SETD5, Histone-lysine N-methyltransferase SETD5 in Homo sapiens

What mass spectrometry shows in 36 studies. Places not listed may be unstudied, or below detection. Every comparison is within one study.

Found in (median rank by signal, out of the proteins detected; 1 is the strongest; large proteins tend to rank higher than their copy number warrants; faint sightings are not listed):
D283 Med cells; #2000 of 9600 (1 study)
IMR-32 cells; #1500 of 3200 (1 study)
SK-MEL-28 cells; #4200 of 11000 (1 study)
KBM-7 cells; #4500 of 7500 (1 study)
mesenchymal stem cells; #4400 of 6800 (1 study)
HEK293 cells; #5900 of 11000 (1 study)
HCT116 cells; #6000 of 11000 (1 study)
Jurkat cells; #5300 of 7700 (1 study)
Huh7 cells; #6700 of 11000 (1 study)
1321N1 cells; #6800 of 11000 (1 study)
LS180 cells; #7100 of 11000 (1 study)
iPSC-derived cardiomyocytes; #7200 of 11000 (1 study)
Merkel cell carcinoma xenograft tumor (Homo sapiens with Mus musculus); #7300 of 11000 (1 study)
MDA-MB-468 cells; #7500 of 11000 (1 study)

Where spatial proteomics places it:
nucleus, including speckles; HCC827 cells, NCI-H322 cells, U251 cells
nucleus; NCI-H1975 cells, NCI-H2009 cells, HEK293 cells

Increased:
human DLD-1 colorectal cancer cells; WEHI-092 (10 µM, 6 h) vs DMSO: 2-fold (n=5)
human DLD-1 colorectal adenocarcinoma cells; WEHI-092 (6 h) vs DMSO: 2-fold (n=5)
human HEK293T cells; MLN4924 (2 µM, 24 h) vs DMSO: 1.7-fold (n=3)
human IMR90 lung fibroblasts; 8 uM Bortezomib (4 h) vs untreated, proliferative cells: 1.8-fold (n=4)
H9 human embryonic stem cells differentiating into induced neurons by NGN2 induction; day 1 vs day 0 of neuronal differentiation: 1.6-fold (n=2)
H9 human embryonic stem cells differentiating into induced neurons by NGN2 induction; day 2 vs day 0 of neuronal differentiation: 1.5-fold (n=2)
H9 human embryonic stem cells differentiating into induced neurons by NGN2 induction; day 4 vs day 0 of neuronal differentiation: 2-fold (n=2)
H9 human embryonic stem cells differentiating into induced neurons by NGN2 induction; day 6 vs day 0 of neuronal differentiation: 2-fold (n=2)
H9 human embryonic stem cells differentiating into induced neurons by NGN2 induction; day 12 vs day 0 of neuronal differentiation: 1.5-fold (n=2)
human KOLF2.1J iPSCs differentiated into neurons in culture; day 3 of neuronal differentiation vs undifferentiated iPSCs: 1.6-fold (n=5)
human Ff-I01 iPSCs differentiated into hepatocyte-like cells in 2D culture; day 9 of differentiation vs day 0 iPSCs: 1.7-fold (n=3)
human Ff-I01 iPSCs differentiated into hepatocyte-like cells in 2D culture; day 11 of differentiation vs day 0 iPSCs: 1.9-fold (n=3)
human LM3 hepatocellular carcinoma cells; MALAT1 knockdown vs negative control: quantified only in MALAT1 knockdown (n=3)
human MCF7 breast cancer cells; long-term estrogen-deprived (LTED) cells in their own estrogen-free medium vs parental cells in normal medium: 1.9-fold (n=3)
human MCF7 breast cancer cells; long-term estrogen deprivation vs parental regular medium: 1.7-fold (n=3)

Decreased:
human HEK293T cells; 10-fold excess cysteine vs complete medium (24 h): 2.3-fold (n=4)
induced hepatocytes differentiated from human iPSCs in culture vs human induced pluripotent stem cells; induced hepatocytes vs iPSCs, both control: quantified only in iPSC control (n=5)
human Ff-I01 iPSCs differentiated into hepatocyte-like cells in 2D culture; day 21 of differentiation vs day 0 iPSCs: 2.1-fold (n=3)
human MCF7 breast cancer cells; STARD7 shRNA knockdown vs control shRNA: 1.8-fold (n=3)
human NCI-H660 cells; compound T (48 h) vs DMSO: quantified only in H660 DMSO (n=3)
human SU-DHL-6 diffuse large B cell lymphoma cells; DOT1L inhibitor plus EZH2 inhibitor vs DMSO: 1.5-fold (n=4)
human SW620 colorectal adenocarcinoma cells vs human SW480 colorectal adenocarcinoma cells; SW620 vs SW480 cells: 2.1-fold (n=3)
PMA-differentiated human THP-1 macrophages; MVA infection (12 h) vs mock-infected (12 h): 1.8-fold (n=2)
PMA-differentiated human THP-1 macrophages; MVA infection with cytosine arabinoside (12 h) vs mock-infected (12 h): 1.9-fold (n=2)

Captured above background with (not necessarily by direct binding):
anti-GFP pull-downs from human HEK293T cells transiently expressing GFP-fusion proteins; GFP-TRIB3 pull-down vs GFP alone: quantified only in TRIB3 WT (n=3)
anti-GFP pull-downs from human HEK293T cells transiently expressing GFP-fusion proteins; GFP-TRIB3 N-terminal deletion pull-down vs GFP alone: quantified only in TRIB3 dN (n=3)
anti-GFP pull-downs from human HEK293T cells transiently expressing GFP-fusion proteins; GFP-TRIB3 C-terminal deletion pull-down vs GFP alone: quantified only in TRIB3 dC (n=3)

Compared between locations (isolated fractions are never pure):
human neural stem cells; nucleus vs cytosol: 3.9-fold higher (n=4)

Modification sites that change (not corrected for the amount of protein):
S1043 phosphorylation (Q9C0A6): human retinal pigment epithelial cells; okadaic acid vs untreated: 1.4-fold lower (n=3)
S1043 phosphorylation (Q9C0A6): human RPE1 epithelial cells; DYRK1B-SFB overexpression (doxycycline, 36 h) vs DYRK1B control line: 1.4-fold lower (n=2)
S1125 phosphorylation (Q9C0A6): human pluripotent stem cells differentiating into cerebral organoids; 4 days vs 0 min of differentiation: 1.4-fold higher (n=4)
S1198 phosphorylation (Q9C0A6): human HaCaT cells; 10% serum (10 min) vs untreated: 2-fold lower (n=4)
S1233 phosphorylation (Q9C0A6): human DLD-1 cells; 10% serum (10 min) vs untreated: 16-fold lower (n=4)
S1233 phosphorylation (Q9C0A6): human pluripotent stem cells differentiating into cerebral organoids; 4 days vs 0 min of differentiation: 1.5-fold higher (n=4)
S1233 phosphorylation (Q9C0A6): human pluripotent stem cells differentiating into cerebral organoids; 8 days vs 0 min of differentiation: 1.4-fold higher (n=4)
S1246 phosphorylation (Q9C0A6): human cardiac myocytes (HCM) in culture; 10% serum (10 min) vs untreated: 3.1-fold lower (n=4)
S1260 phosphorylation (Q9C0A6): human ML-1 cells; 10% serum (10 min) vs untreated: 14-fold lower (n=4)
S191 phosphorylation (Q9C0A6): human HaCaT cells; 10% serum (10 min) vs untreated: 10-fold lower (n=4)
S541 phosphorylation (Q9C0A6): human BT-474 cells; 10% serum (10 min) vs untreated: 10-fold higher (n=4)
S590 phosphorylation (Q9C0A6): human BL-2 Burkitt lymphoma cells; 30 min anti-IgM stimulation vs unstimulated, both with DMSO solvent: 2.6-fold higher (n=2)
S591 phosphorylation (Q9C0A6): human BL-2 Burkitt lymphoma cells; 30 min anti-IgM stimulation vs unstimulated, both with DMSO solvent: 2.4-fold higher (n=2)
S591 phosphorylation (Q9C0A6): human MIA PaCa-2 cells; 10% serum (10 min) vs untreated: 5.2-fold higher (n=4)
S591 phosphorylation (Q9C0A6): human OVCAR5 ovarian cancer cells; cisplatin for 24 h vs untreated, V5-CT45 cells: quantified only in CT45 cisplatin 24h (n=4)
S591 phosphorylation (Q9C0A6): human PANC-1 pancreatic carcinoma cells; vvDD-IL2 vaccinia virus infection vs mock: 2.1-fold higher (n=4)
S591 phosphorylation (Q9C0A6): human pluripotent stem cells differentiating into cerebral organoids; 4 days vs 0 min of differentiation: 2.2-fold higher (n=4)
S591 phosphorylation (Q9C0A6): human pluripotent stem cells differentiating into cerebral organoids; 8 days vs 0 min of differentiation: 2.1-fold higher (n=4)
Y1232 phosphorylation (Q9C0A6): human HaCaT cells; 10% serum (10 min) vs untreated: 11-fold lower (n=4)